# Alpha-1,4 glucan phosphorylase (GPH1), Candida albicans [A0A1D8PQQ3]

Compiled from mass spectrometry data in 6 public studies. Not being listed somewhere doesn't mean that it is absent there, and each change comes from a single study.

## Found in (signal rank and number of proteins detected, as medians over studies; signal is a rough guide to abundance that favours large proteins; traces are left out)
- cultured cells  no. 200 of 3600 (3 studies, 80 to 560)
- bone marrow-derived macrophages (Mus musculus with Candida albicans)  no. 490 of 9300 (1 study)

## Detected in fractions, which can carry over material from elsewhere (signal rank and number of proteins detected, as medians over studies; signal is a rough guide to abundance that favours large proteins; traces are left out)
- biofilm, extracellular vesicles  no. 33 of 400 (1 study)
- cultured cells, mitochondria  no. 120 of 2000 (1 study)

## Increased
- Candida albicans cells | gid5 deletion vs wild type | 1.8× (n=3)
- Candida albicans cells | gid4 deletion vs wild type, before copper stress | 1.9× (n=3)
- Candida albicans cells | gid4 deletion vs wild type, 15 min copper stress | 1.9× (n=3)
- Candida albicans cells | gid4 deletion vs wild type, 60 min copper stress | 1.7× (n=2)